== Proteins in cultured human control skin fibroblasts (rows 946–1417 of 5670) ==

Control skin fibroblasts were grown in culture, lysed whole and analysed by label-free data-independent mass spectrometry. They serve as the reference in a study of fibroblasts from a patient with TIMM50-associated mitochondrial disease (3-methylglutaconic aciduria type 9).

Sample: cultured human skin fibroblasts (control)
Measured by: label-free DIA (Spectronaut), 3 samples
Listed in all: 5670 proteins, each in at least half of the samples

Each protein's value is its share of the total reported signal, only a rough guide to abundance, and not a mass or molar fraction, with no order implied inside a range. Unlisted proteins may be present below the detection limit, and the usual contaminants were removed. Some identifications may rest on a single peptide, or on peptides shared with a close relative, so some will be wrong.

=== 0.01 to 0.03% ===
ABCF3 [Q9NUQ8]
ACAA1 [P09110]
ACACA [Q13085]
ACAD9 [Q9H845]
ACADM [P11310]
ACOT1 [Q86TX2]
ACOT13 [Q9NPJ3]
ACP2 [P11117]
ACSL4 [O60488]
AIDA [Q96BJ3]
AIP [O00170]
AK3 [Q9UIJ7]
ALDH6A1 [Q02252]
AP1S2 [P56377]
APPL1 [Q9UKG1]
ARF5 [P84085]
ARFGAP3 [Q9NP61]
ARL6IP6 [Q8N6S5]
ARSB [P15848]
ASNS [P08243]
ATIC [P31939]
ATP5ME [P56385]
ATP6V1G1 [O75348]
BAG3 [O95817]
BASP1 [P80723]
BLMH [Q13867]
BLVRB [P30043]
BOLA2 [Q9H3K6]
BST1 [Q10588]
C1QBP [Q07021]
CARM1 [Q86X55]
CARS2 [Q9HA77]
CAT [P04040]
CCDC6 [Q16204]
CCT4 [P50991]
CD248 [Q9HCU0]
CDH11 [P55287]
CDV3 [Q9UKY7]
CEMIP [Q8WUJ3]
CHMP2A [O43633]
CISD2 [Q8N5K1]
CNTNAP1 [P78357]
COASY [Q13057]
COPS6 [Q7L5N1]
COPZ2 [Q9P299]
CPOX [P36551]
CPPED1 [Q9BRF8]
CPQ [Q9Y646]
CRKL [P46109]
CSK [P41240]
CSNK2B [P67870]
DAD1 [P61803]
DCN [P07585]
DCTN5 [Q9BTE1]
DDAH2 [O95865]
DDRGK1 [Q96HY6]
DDX17 [Q92841]
DDX18 [Q9NVP1]
DDX27 [Q96GQ7]
DEK [P35659]
DIAPH1 [O60610]
DNAJC10 [Q8IXB1]
DNAJC8 [O75937]
DPP7 [Q9UHL4]
DRAP1 [Q14919]
DRG2 [P55039]
DTD1 [Q8TEA8]
DYNLT3 [P51808]
EBNA1BP2 [Q99848]
ECHS1 [P30084]
ECI1 [P42126]
EEF1A2 [Q05639]
EFHD2 [Q96C19]
EIF3F [O00303]
EIF3H [O15372]
EIF3M [Q7L2H7]
ELOB [Q15370]
ELOVL5 [Q9NYP7]
EMC2 [Q15006]
EMC7 [Q9NPA0]
EML2 [O95834]
ENDOD1 [O94919]
ENPP1 [P22413]
ERAP1 [Q9NZ08]
EXD2 [Q9NVH0]
EXOSC9 [Q06265]
FAF2 [Q96CS3]
FAHD2A [Q96GK7]
FAM114A1 [Q8IWE2]
FAM98A [Q8NCA5]
FARP1 [Q9Y4F1]
FBN1 [P35555]
FERMT2 [Q96AC1]
FGF2 [P09038]
FLOT2 [Q14254]
FUCA1 [P04066]
GCC2 [Q8IWJ2]
GFM1 [Q96RP9]
GGPS1 [O95749]
GLB1 [P16278]
GLIPR2 [Q9H4G4]
GLOD4 [Q9HC38]
GMFB [P60983]
GMPPA [Q96IJ6]
GNAI3 [P08754]
GNB4 [Q9HAV0]
GNL3 [Q9BVP2]
GNPNAT1 [Q96EK6]
GPAA1 [O43292]
GPX1 [P07203]
H1-10 [Q92522]
H1-3 [P16402]
H6PD [O95479]
HS1BP3 [Q53T59]
HSP90AB4P [Q58FF6]
HSPB6 [O14558]
HSPBP1 [Q9NZL4]
IARS2 [Q9NSE4]
IFITM3 [Q01628]
IGF2BP2 [Q9Y6M1]
IGF2BP3 [O00425]
ILVBL [A1L0T0]
IPO4 [Q8TEX9]
IPO9 [Q96P70]
ITGA4 [P13612]
KDELR1 [P24390]
KDSR [Q06136]
KPNA2 [P52292]
KPNA3 [O00505]
KRAS [P01116]
LAMTOR3 [Q9UHA4]
LMCD1 [Q9NZU5]
LMOD1 [P29536]
LONP1 [P36776]
LYPLA1 [O75608]
LZIC [Q8WZA0]
MAPRE1 [Q15691]
MGAT1 [P26572]
MPST [P25325]
MRGPRF [Q96AM1]
MRPL57 [Q9BQC6]
MRPS15 [P82914]
MRPS34 [P82930]
MT-ATP6 [P00846]
MTHFD1L [Q6UB35]
MYBBP1A [Q9BQG0]
MYO6 [Q9UM54]
NAA15 [Q9BXJ9]
NAGA [P17050]
NAGK [Q9UJ70]
NAP1L1 [P55209]
NAT10 [Q9H0A0]
NDUFA12 [Q9UI09]
NDUFA4 [O00483]
NDUFA9 [Q16795]
NDUFS8 [O00217]
NEDD8 [Q15843]
NEK9 [Q8TD19]
NIPSNAP3A [Q9UFN0]
NLN [Q9BYT8]
NPC1 [O15118]
NUDT2 [P50583]
OCIAD1 [Q9NX40]
OGA [O60502]
P3H3 [Q8IVL6]
PA2G4 [Q9UQ80]
PAAF1 [Q9BRP4]
PACSIN2 [Q9UNF0]
PARP1 [P09874]
PAWR [Q96IZ0]
PBK [Q96KB5]
PDCD10 [Q9BUL8]
PDLIM5 [Q96HC4]
PELO [Q9BRX2]
PFDN6 [O15212]
PGM2 [Q96G03]
PHB2 [Q99623]
PHF5A [Q7RTV0]
PHPT1 [Q9NRX4]
PLAA [Q9Y263]
PLSCR3 [Q9NRY6]
PLXNB2 [O15031]
PMPCB [O75439]
PMVK [Q15126]
PODXL [O00592]
PPID [Q08752]
PPP1CC [P36873]
PPP1R14B [Q96C90]
PSMB7 [Q99436]
PSMB8 [P28062]
PSMC2 [P35998]
PSMD13 [Q9UNM6]
PSMD2 [Q13200]
PSMD4 [P55036]
PSMD6 [Q15008]
PSME3 [P61289]
PTPN1 [P18031]
PURB [Q96QR8]
RAB13 [P51153]
RABGGTA [Q92696]
RANGAP1 [P46060]
RARS1 [P54136]
RBM15B [Q8NDT2]
RCC2 [Q9P258]
RCN2 [Q14257]
RDH14 [Q9HBH5]
REEP5 [Q00765]
RNPS1 [Q15287]
RPL26L1 [Q9UNX3]
RPL29 [P47914]
RPS27 [P42677]
RPS27L [Q71UM5]
RRBP1 [Q9P2E9]
RTCA [O00442]
RWDD4 [Q6NW29]
SAP18 [O00422]
SCAMP4 [Q969E2]
SDHA [P31040]
SEC24A [O95486]
SEC62 [Q99442]
SF3A3 [Q12874]
SF3B4 [Q15427]
SF3B6 [Q9Y3B4]
SFPQ [P23246]
SGTA [O43765]
SH3GL1 [Q99961]
SH3GLB1 [Q9Y371]
SKIC8 [Q9GZS3]
SLC16A3 [O15427]
SLC17A5 [Q9NRA2]
SLC25A4 [P12235]
SLC2A1 [P11166]
SLC30A7 [Q8NEW0]
SLC38A2 [Q96QD8]
SLC7A1 [P30825]
SLIRP [Q9GZT3]
SLK [Q9H2G2]
SNRPD2 [P62316]
SNTB2 [Q13425]
SNX6 [Q9UNH7]
SRI [P30626]
SRP72 [O76094]
SRSF11 [Q05519]
STK10 [O94804]
STRN [O43815]
SUCLG1 [P53597]
TARDBP [Q13148]
TBK1 [Q9UHD2]
THBS2 [P35442]
TIMM44 [O43615]
TLN2 [Q9Y4G6]
TMA7 [Q9Y2S6]
TMED1 [Q13445]
TMEM106B [Q9NUM4]
TMEM165 [Q9HC07]
TMEM30A [Q9NV96]
TMPO [P42167]
TMTC3 [Q6ZXV5]
TOMM20 [Q15388]
TOP1 [P11387]
TPP1 [O14773]
TRIM25 [Q14258]
TRPV2 [Q9Y5S1]
TTC1 [Q99614]
TWIST2 [Q8WVJ9]
TXNDC5 [Q8NBS9]
UBA2 [Q9UBT2]
UBFD1 [O14562]
UBLCP1 [Q8WVY7]
UFC1 [Q9Y3C8]
UQCRQ [O14949]
USP9X [Q93008]
VASN [Q6EMK4]
VPS18 [Q9P253]
VPS25 [Q9BRG1]
VPS4A [Q9UN37]
VPS4B [O75351]
WASH3P/WASH2P [C4AMC7]
YIPF4 [Q9BSR8]
YIPF5 [Q969M3]
ZFPL1 [O95159]
ZMPSTE24 [O75844]
ZNF706 [Q9Y5V0]

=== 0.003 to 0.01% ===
AARS1 [P49588]
AARSD1 [Q9BTE6]
ACSF3 [Q4G176]
ACTR10 [Q9NZ32]
ADISSP [Q9GZN8]
ADRM1 [Q16186]
AFAP1 [Q8N556]
AGK [Q53H12]
AK5 [Q9Y6K8]
ALDH1B1 [P30837]
ALDH9A1 [P49189]
AMPH [P49418]
APOBEC3C [Q9NRW3]
ARFIP1 [P53367]
ARIH1 [Q9Y4X5]
ARMCX1 [Q9P291]
ARMT1 [Q9H993]
ASCC3 [Q8N3C0]
ATOX1 [O00244]
ATP5MK [Q96IX5]
B2M [P61769]
BPHL [Q86WA6]
BTF3 [P20290]
C1orf198 [Q9H425]
CAPG [P40121]
CBS [P35520]
CBX3 [Q13185]
CCAR1 [Q8IX12]
CCDC22 [O60826]
CCT6A [P40227]
CD2AP [Q9Y5K6]
CD82 [P27701]
CDC5L [Q99459]
CHMP1A [Q9HD42]
CHORDC1 [Q9UHD1]
CLDN11 [O75508]
CNPY4 [Q8N129]
COG7 [P83436]
COL18A1 [P39060]
COL5A2 [P05997]
COPB2 [P35606]
COPS4 [Q9BT78]
COX7A2 [P14406]
CPSF6 [Q16630]
CPSF7 [Q8N684]
CSE1L [P55060]
CSNK2A2 [P19784]
CTSC [P53634]
CUL1 [Q13616]
CUL2 [Q13617]
CUTA [O60888]
CYB5B [O43169]
CYRIB [Q9NUQ9]
DCTN3 [O75935]
DDX39A [O00148]
DLAT [P10515]
DNAJB4 [Q9UDY4]
DNPH1 [O43598]
DPYSL4 [O14531]
DR1 [Q01658]
DVL3 [Q92997]
ECH1 [Q13011]
ECI2 [O75521]
EIF2AK4 [Q9P2K8]
EIF2B5 [Q13144]
EIF3A [Q14152]
ELMOD2 [Q8IZ81]
EMC6 [Q9BV81]
ENOPH1 [Q9UHY7]
EPS8 [Q12929]
EPS8L2 [Q9H6S3]
ERG28 [Q9UKR5]
EXOC1 [Q9NV70]
EXOC4 [Q96A65]
EXOC5 [O00471]
FAM3C [Q92520]
FSTL1 [Q12841]
GBP1 [P32455]
GLUD1 [P00367]
GNAI1 [P63096]
GNL1 [P36915]
GNPDA1 [P46926]
GPX4 [P36969]
GRB2 [P62993]
GREM1 [O60565]
GRPEL1 [Q9HAV7]
GTF2I [P78347]
HAGH [Q16775]
HMGB2 [P26583]
HMGB3 [O15347]
HMGCL [P35914]
HOOK3 [Q86VS8]
IDE [P14735]
IFIT5 [Q13325]
IRGQ [Q8WZA9]
LAMTOR4 [Q0VGL1]
LRRC40 [Q9H9A6]
LSM12 [Q3MHD2]
MAGT1 [Q9H0U3]
MAP1S [Q66K74]
METAP1 [P53582]
MICAL1 [Q8TDZ2]
MRPL2 [Q5T653]
MRPL38 [Q96DV4]
NAGLU [P54802]
NDUFAF2 [Q8N183]
NDUFS1 [P28331]
NDUFS3 [O75489]
NDUFS5 [O43920]
NEU1 [Q99519]
NUBP2 [Q9Y5Y2]
NUP37 [Q8NFH4]
PAPSS1 [O43252]
PDE12 [Q6L8Q7]
PELP1 [Q8IZL8]
PEX11B [O96011]
PI4K2A [Q9BTU6]
PIK3C3 [Q8NEB9]
PIN1 [Q13526]
PITHD1 [Q9GZP4]
PLA2G15 [Q8NCC3]
PLCB3 [Q01970]
POGLUT1 [Q8NBL1]
PPCS [Q9HAB8]
PPP1R9B [Q96SB3]
PRKAA1 [Q13131]
PRKCA [P17252]
PRKDC [P78527]
PROCR [Q9UNN8]
PTPN23 [Q9H3S7]
PWP1 [Q13610]
Q6ZSR9 – Uncharacterized protein FLJ45252
QNG1 [Q5T6V5]
QPRT [Q15274]
RAC2 [P15153]
RAE1 [P78406]
RAP1A [P62834]
RASA1 [P20936]
RBBP4 [Q09028]
RBM12 [Q9NTZ6]
RBM8A [Q9Y5S9]
RIOX1 [Q9H6W3]
ROCK1 [Q13464]
RRAGC [Q9HB90]
SCAMP1 [O15126]
SEC13 [P55735]
SEC24B [O95487]
SETD7 [Q8WTS6]
SH3KBP1 [Q96B97]
SIL1 [Q9H173]
SKIC3 [Q6PGP7]
SLC35B2 [Q8TB61]
SLC38A10 [Q9HBR0]
SLFN5 [Q08AF3]
SMPD1 [P17405]
SNRPF [P62306]
SPART [Q8N0X7]
SPPL2A [Q8TCT8]
SPTLC1 [O15269]
STAM [Q92783]
STK38 [Q15208]
TAF15 [Q92804]
TAP1 [Q03518]
TBC1D9B [Q66K14]
TBCC [Q15814]
TBL2 [Q9Y4P3]
TCERG1 [O14776]
TEP1 [Q99973]
THOP1 [P52888]
TM9SF1 [O15321]
TMEM181 [Q9P2C4]
TMEM97 [Q5BJF2]
TOR1A [O14656]
TOR1AIP2 [Q8NFQ8]
TOR1B [O14657]
TPR [P12270]
TRAM1 [Q15629]
TUBA4A [P68366]
UBE2Z [Q9H832]
UBXN4 [Q92575]
USP7 [Q93009]
VAMP3 [Q15836]
VPS11 [Q9H270]
VPS26B [Q4G0F5]
VPS33A [Q96AX1]
WASL [O00401]
WDR82 [Q6UXN9]
XPO7 [Q9UIA9]
ZNF207 [O43670]